GLYMA_14G038300 (Cysteine proteinase inhibitor), Glycine max

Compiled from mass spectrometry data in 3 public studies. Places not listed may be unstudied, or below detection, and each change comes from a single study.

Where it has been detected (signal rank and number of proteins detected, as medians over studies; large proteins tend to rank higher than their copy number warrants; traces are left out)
- leaf (Glycine max with Tetranychus urticae)	rank 410 of 840 (1 study)
- leaf	rank 4800 of 7200 (1 study)

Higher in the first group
- Tetranychus urticae infestation (21 days) vs not infested [leaves of soybean plants (Glycine max)]: 5.5x (n=3)
- flooding (2 days) vs non-flooded, in mutant line [roots including hypocotyl of 4-day-old soybean seedlings, flooding-tolerant mutant line]: 1.9x (n=3)